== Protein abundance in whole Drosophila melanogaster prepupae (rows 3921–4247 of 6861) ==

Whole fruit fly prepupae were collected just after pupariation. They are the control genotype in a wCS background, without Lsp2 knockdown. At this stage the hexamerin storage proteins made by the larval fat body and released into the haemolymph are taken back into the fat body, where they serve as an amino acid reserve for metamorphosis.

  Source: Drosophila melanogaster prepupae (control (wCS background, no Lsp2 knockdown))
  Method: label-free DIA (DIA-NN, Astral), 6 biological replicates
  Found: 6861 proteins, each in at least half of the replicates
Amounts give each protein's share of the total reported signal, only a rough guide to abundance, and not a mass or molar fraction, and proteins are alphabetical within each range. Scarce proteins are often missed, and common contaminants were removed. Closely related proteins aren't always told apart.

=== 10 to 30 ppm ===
  Uncharacterized protein (24639695)
  LD10135p (A16)
  Protein Aatf (Aatf)
  O-acyltransferase (ACAT)
  Carboxylic ester hydrolase (Ace)
  Acyl-coenzyme A oxidase (Acox57D-d)
  Venom allergen-1 (Agr-like)
  Carboxylic ester hydrolase (alpha-Est10)
  Alpha-mannosidase (alpha-Man-IIa)
  non-specific serine/threonine protein kinase (AMPKalpha)
  Mitochondrial inner membrane protease subunit (anon-EST:Posey267)
  LD40944p (anon-WO0140519.201)
  Uncharacterized protein, isoform A (anon-WO0153538.32)
  Nedd8-activating enzyme E1 regulatory subunit (APP-BP1)
  FI19917p1 (Ar7)
  ADP-ribosylation factor-like 5 (Arl5)
  Actin-related protein 8 (Arp8)
  Histone chaperone asf1 (asf1)
  LP09747p (Atf-2)
  Autophagy-related protein 13 homolog (Atg13)
  Autophagy-related 17, isoform B (Atg17)
  Bazooka, isoform A (baz)
  Uncharacterized protein, isoform B (BcDNA:GH07466)
  Uncharacterized protein (BcDNA:RE70748)
  Trafficking protein particle complex subunit (Bet5)
  IP10750p (betaG)
  Biogenesis of lysosome-related organelles complex 1 subunit 2 (Blos2)
  Mitochondrial uncoupling protein Bmcp (Bmcp)
  Integrator complex assembly factor Brat1 (Brat1)
  Protein CASC3 (btz)
  Bystin (bys)
  Protein CWC15 homolog (c12.1)
  Cadherin 74A, isoform A (Cad74A)
  Peripheral plasma membrane protein CASK (CASK)
  CDC50, isoform A (Cdc50)
  FI06213p (Cdc73L)
  Importin-13 (cdm)
  Centaurin-gamma-1A (CenG1A)
  Uncharacterized protein, isoform B (CG11572)
  Peptidyl-prolyl cis-trans isomerase (cg11777)
  Histone PARylation factor 1-like (CG1218)
  Uncharacterized protein, isoform C (CG1295)
  Ribonuclease H2 subunit A (CG13690)
  LD28489p (CG17338)
  Uncharacterized protein, isoform C (CG17467)
  Fatty acyl-CoA reductase (CG18680)
  GEO13458p1 (CG33154)
  Phosphatidate cytidylyltransferase, mitochondrial (CG33331)
  IP19808p (CG34039-RA)
  FHIP family protein CG3558 (CG3558)
  Uncharacterized protein, isoform T (CG3950)
  Uncharacterized protein CG5902 (CG5902)
  PHAF1 protein CG7083 (CG7083)
  Ribosomal RNA-processing protein 8 (CG7137)
  E3 ubiquitin-protein ligase RNF181 homolog (CG7694)
  Uncharacterized protein, isoform L (CG8113)
  2-methoxy-6-polyprenyl-1,4-benzoquinol methylase, mitochondrial (Coq5)
  Cuticular protein 12A (Cpr12A)
  Cuticular protein 31A (Cpr31A)
  Cleavage and polyadenylation specificity factor subunit 1 (Cpsf160)
  Tyrosine-protein phosphatase corkscrew (csw)
  Uncharacterized protein, isoform B (CT15890)
  Ctr9, isoform A (Ctr9)
  Probable cytochrome P450 305a1 (Cyp305a1)
  Cytochrome P450 9f3 (Cyp9f3)
  cysteine--tRNA ligase (CysRS-m)
  D19B (D19B)
  2',5'-phosphodiesterase 12 (d3635)
  GH11618p (dCCS3)
  Decapping protein 2, isoform A (DCP2)
  Diuretic hormone class 2 (Dh31)
  Discs large 5, isoform D (Dlg5)
  Distal membrane arm assembly component 2 (Dmac2)
  DNA methyltransferase 1-associated protein 1 (DMAP1)
  Uncharacterized protein (Dmel\CG10011)
  BPTI/Kunitz inhibitor domain-containing protein (Dmel\CG10031)
  GH05836p (Dmel\CG10139)
  Uncharacterized protein, isoform B (Dmel\CG10321)
  Uncharacterized protein, isoform A (Dmel\CG10600)
  LD28119p (Dmel\CG10898)
  RE03780p (Dmel\CG11131)
  RE02644p (Dmel\CG1246)
  FI19613p1 (Dmel\CG12581)
  LP20791p (Dmel\CG13124)
  FI19868p1 (Dmel\CG14971)
  AB hydrolase-1 domain-containing protein (Dmel\CG15879)
  Synaptic plasticity regulator PANTS (Dmel\CG15908)
  LD46404p (Dmel\CG16753)
  N-acyl-aliphatic-L-amino acid amidohydrolase (Dmel\CG17110)
  peptidyl-tRNA hydrolase (Dmel\CG17327)
  FI19420p1 (Dmel\CG1737)
  Uncharacterized protein, isoform B (Dmel\CG17493)
  RE41154p1 (Dmel\CG17508)
  GH08048p (Dmel\CG1774)
  FI13061p (Dmel\CG18259)
  RE57978p (Dmel\CG18528)
  Putative inorganic phosphate cotransporter (Dmel\CG2003)
  FI24305p1 (Dmel\CG2641)
  Uncharacterized protein, isoform D (Dmel\CG2698)
  PHD and RING finger domain-containing protein 1 (Dmel\CG2926)
  GH10201p (Dmel\CG3106)
  Diacylglycerol kinase (Dmel\CG31140)
  IP10876p (Dmel\CG31370)
  Peptidase M28 domain-containing protein (Dmel\CG33012)
  Deoxyribonuclease TATDN1 (Dmel\CG3308)
  Zinc finger Ran-binding domain-containing protein 2 (Dmel\CG3732)
  Fatty acyl-CoA reductase (Dmel\CG4020)
  Coiled-coil-helix-coiled-coil-helix domain-containing protein 7 (Dmel\CG4186)
  GH15104p1 (Dmel\CG42307)
  GEO02652p1 (Dmel\CG42834)
  Uncharacterized protein, isoform E (Dmel\CG4293)
  LD36772p (Dmel\CG4612)
  Ketimine reductase mu-crystallin (Dmel\CG4872)
  RE41712p (Dmel\CG5292)
  Galectin (Dmel\CG5335)
  GH22160p (Dmel\CG5805)
  4'-phosphopantetheine phosphatase (Dmel\CG5828)
  RE14195p (Dmel\CG6225)
  U5 small nuclear ribonucleoprotein TSSC4 (Dmel\CG6674)
  SD06668p (Dmel\CG6695)
  Peptidase M14 carboxypeptidase A domain-containing protein (Dmel\CG7025)
  GH14121p (Dmel\CG8043)
  Cytidine deaminase (Dmel\CG8353)
  Uncharacterized protein (Dmel\CG8607)
  Helicase domino (dom)
  Transporter (DS03431.1)
  tRNA-dihydrouridine(47) synthase (Dus3)
  Elongation factor 1-alpha 2 (eEF1alpha2)
  LD23856p (FBgn 33734)
  Ferritin heavy chain (Fer1HCH)
  Fermitin 2 (Fit2)
  Faulty attraction, isoform F (frac)
  Hexosyltransferase (GalT1)
  Uncharacterized protein, isoform A (gh06087)
  Girdin, isoform C (Girdin)
  Gamma-tubulin complex component 4 homolog (Grip75)
  Glutathione S transferase D8 (GstD8)
  Very-long-chain (3R)-3-hydroxyacyl-CoA dehydratase (Hacd2)
  Methyltransferase HEMK2 (HemK2)
  Dual specificity mitogen-activated protein kinase kinase hemipterous (hep)
  Palmitoyltransferase Hip14 (Hip14)
  FI06908p (HP1b)
  Hormone receptor 3, isoform I (Hr3)
  Hermes, isoform A (hrm)
  GH21176p (Hyccin)
  IA-2 protein tyrosine phosphatase, isoform E (IA-2)
  Insulator binding factor 2 (Ibf2)
  isopentenyl-diphosphate Delta-isomerase (Idi)
  I[[h]] channel, isoform E (Ih)
  GATOR complex protein Iml1 (Iml1)
  Inositol polyphosphate 1-phosphatase (Ipp)
  non-specific serine/threonine protein kinase (Ire1)
  Insulator su(Hw) mRNA adaptor, isoform B (Isha)
  Sex-regulated protein janus-A (janA)
  Jim, isoform E (jim)
  Jonah 65Ai, isoform A (Jon65Ai)
  Kinesin-like protein (Klp64D)
  Kramer, isoform I (kmr)
  RNA-binding protein pno1 (l(1)G0004)
  Ragulator complex protein LAMTOR4 homolog (Lamtor4)
  GEO11246p1 (LD45253)
  Lipid droplet defective, isoform E (ldd)
  LD30467p (M1BP)
  LD27118p (Magi)
  alpha-glucosidase (Mal-A6)
  ATP synthase subunit C lysine N-methyltransferase (mat1)
  Serine/threonine-protein kinase PAK mbt (mbt)
  Meiotic 38, isoform C (mei-38)
  GH02495p (MESK2)
  Alpha-1,3-mannosyl-glycoprotein 2-beta-N-acetylglucosaminyltransferase (Mgat1)
  LD45758p (MICAL-like)
  Calcium uptake protein 1 homolog, mitochondrial (MICU1)
  Missing-in-metastasis, isoform G (mim)
  Myelodysplasia/myeloid leukemia factor, isoform E (Mlf)
  MOB kinase activator-like 2 (Mob2)
  rRNA methyltransferase 2, mitochondrial (Mrm2)
  Large ribosomal subunit protein bL35m (mRpL35)
  Small ribosomal subunit protein mS40 (mRpS18B)
  Major facilitator superfamily domain-containing protein 1 (mrva)
  AT17867p (Mtl)
  Phosphatidylinositol-3-phosphate phosphatase (Mtmr6)
  Pre-mRNA-splicing factor CWC22 homolog (ncm)
  LD38576p (neat)
  Neprilysin-like 10 (Nepl10)
  Neprilysin-like 13 (Nepl13)
  H/ACA ribonucleoprotein complex subunit 2 (NHP2)
  Serine/threonine-protein kinase Smg1 (nonC)
  CCR4-NOT transcription complex subunit 3, isoform A (Not3)
  NADPH oxidase, isoform C (Nox)
  GEO07678p1 (Npc2b)
  Niemann-Pick type C-2c (Npc2c)
  Nucleolar GTP-binding protein 2 (Ns2)
  Neuronal synaptobrevin (nSyb)
  N-terminal amidohydrolase 1, isoform C (Ntan1)
  Nuclear pore complex protein Nup160 homolog (Nup160)
  Trithorax group protein osa (osa)
  GH26007p (Ostm1)
  FI06792p (pall)
  E3 ubiquitin-protein ligase parkin (park)
  High affinity cAMP-specific and IBMX-insensitive 3',5'-cyclic phosphodiesterase 8 (Pde8)
  GM14286p (Pdp)
  Protein pegasus (peg)
  RING-type E3 ubiquitin transferase (Pex10)
  Peroxisomal targeting signal 1 receptor (Pex5)
  Serine/threonine-protein phosphatase Pgam5, mitochondrial (Pgam5)
  Polypeptide N-acetylgalactosaminyltransferase 3 (Pgant3)
  Peptidoglycan-recognition protein SB1 (PGRP-SB1)
  Peptidoglycan-recognition protein SC2 (PGRP-SC2)
  PI-3 kinase (Pi3K92E)
  1-phosphatidylinositol 4,5-bisphosphate phosphodiesterase classes I and II (Plc21C)
  GH11824p (POLDIP2)
  LD14127p (Polr1E)
  DNA-directed RNA polymerases I, II, and III subunit RPABC3 (Polr2H)
  FI18256p1 (Pop1)
  proline--tRNA ligase (ProRS-m)
  Precursor RNA processing 3, isoform A (Prp3)
  Protein tyrosine phosphatase Meg2, isoform G (Ptpmeg2)
  Pseudouridine synthase 1, isoform A (Pus1)
  FI19924p1 (Q9VA71)
  Rab-like protein 3 (Q9VXA9)
  LD06392p (r2d2)
  LD33689p (R5_2R:11947059..11948303)
  GH11193p (Rab18)
  Rabaptin-5-associated exchange factor for Rab5 (Rabex-5)
  Protein Rae1 (Rae1)
  Ran-binding protein M, isoform G (RanBPM)
  Protein MAK16 homolog (Rbm13)
  Rab proteins geranylgeranyltransferase component A (Rep)
  Mitochondrial carrier protein Rim2 (Rim2)
  Ribonuclease H1 (rnh1)
  RNA polymerase-associated protein Rtf1 (Rtf1)
  NAD(P)H oxidoreductase RTN4IP1, mitochondrial (Rtn4ip1)
  Ubiquitin carboxyl-terminal hydrolase 36 (scny)
  Exocyst complex component 5 (Sec10)
  Bifunctional heparan sulfate N-deacetylase/N-sulfotransferase (sfl)
  DShc protein (Shc)
  Ecdysone 20-monooxygenase (shd)
  Histone RNA hairpin-binding protein (Slbp)
  GH19970p (SLC5A11)
  Serine--tRNA synthetase-like protein Slimp (Slimp)
  Structural maintenance of chromosomes protein (SMC1)
  FI18193p1 (spdi)
  non-specific serine/threonine protein kinase (SRPK)
  RNA polymerase II subunit A C-terminal domain phosphatase SSU72 (Ssu72)
  Protein EFR3 homolog cmp44E (stmA)
  Aminopeptidase (superdeath)
  Transcription initiation factor TFIID subunit 9 (Taf9)
  LD07294p (Tap42)
  RE09008p (tartan/capricious-like)
  Tafazzin (Taz)
  General transcription factor IIE subunit 1 (TfIIEalpha)
  Transmembrane protein 126 (Tmem126)
  Mitochondrial thiamine pyrophosphate carrier (Tpc1)
  Protein-tyrosine sulfotransferase (Tpst)
  tRNA (guanine(26)-N(2))-dimethyltransferase (Trm1)
  tRNA (cytidine(32)-2'-O)-methyltransferase (Trm7-32)
  Multifunctional methyltransferase subunit TRM112-like protein (Trmt112)
  Trafficking protein particle complex subunit (Trs23)
  Tetraspanin (Tsp42Eg)
  LD23303p (tst)
  Tetratricopeptide repeat protein 19 homolog, mitochondrial (Ttc19)
  WD repeat-containing protein 48 homolog (Uaf1)
  RH64870p (Ucp4A)
  RE52038p (Ugt37B1)
  Vesicle transport protein USE1 (Use1)
  LD02225p (Utx)
  valine--tRNA ligase (ValRS-m)
  V-type proton ATPase subunit a (Vha100-5)
  V-type proton ATPase subunit (VhaM9.7-c)
  Nucleolar protein 12 (vito)
  BcDNA.LD26050 (wde)
  GH12955p (Wdr81)
  Wurmchen 1, isoform B (wrm1)
  Protein xmas (xmas)
  Protein yippee (Ype)
  Trypsin zeta (zetaTry)
  Protein zwilch (Zwilch)

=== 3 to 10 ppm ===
  UDP-N-acetylglucosamine--dolichyl-phosphate N-acetylglucosaminephosphotransferase (Alg7)
  Protein angel (angel)
  Arginyl-tRNA--protein transferase 1 (Ate1)
  Uncharacterized protein, isoform I (CG18490)
  Aprataxin-like protein (CG5316)
  Tetratricopeptide repeat protein 14 homolog (CG6621)
  FXNA-like protease (CG9416-PA)
  Cricklet (clt)
  Cyclophilin 40, isoform A (Cyp40)
  Dikar, isoform D (dikar)
  Disco-interacting protein 2 (DIP2)
  RE42193p (Dmel\CG1172)
  IP05455p (Dmel\CG13314)
  LD26442p (Dmel\CG14650)
  GEO11163p1 (Dmel\CG15432)
  GEO07393p1 (Dmel\CG17124)
  EG:95B7.9 protein (Dmel\CG2701)
  Protein MTO1 homolog, mitochondrial (Dmel\CG4610)
  LD02690p (Dmel\CG8155)
  GEO05070p1 (Dmel\CG9628)
  Protein-lysine N-methyltransferase CG9643 (Dmel\CG9643)
  LD01482p (Elmod)
  Uridylate-specific endoribonuclease EndoU (EndoU)
  histone acetyltransferase (enok)
  Identity crisis (idc)
  Lamin-B receptor (LBR)
  Protein mothers against dpp (Mad)
  SD01558p (mcw)
  Modular serine protease (modSP)
  Large ribosomal subunit protein mL43 (mRpL43)
  Transcription-associated protein 1 (Nipped-A)
  Cytosolic Fe-S cluster assembly factor Nubp1 homolog (Nubp1)
  Nuclear pore complex protein Nup153 (Nup153)
  Orb2, isoform J (orb2)
  Cytochrome P450 306a1 (phtm)
  Plexin-B (PlexB)
  Serine/threonine-protein kinase PRP4 homolog (Prp4k)
  Ras-related protein Rab-43 (Rab19)
  N-sulfoglucosamine sulfohydrolase (Sgsh)
  Smallish, isoform M (smash)
  Selenide, water dikinase 2 (Sps2)
  MIP16918p (step)
  Protein suppressor of forked (su(f))
  Neuropathy target esterase sws (sws)
  Synapsin, isoform D (Syn)
  Carnosine N-methyltransferase unmet (unmet)
  Vacuolar protein sorting-associated protein 45 (Vps45)
  LD27967p (Vti1a)
  Wolframin (wfs1)
  Peptide transporter family 1 (yin)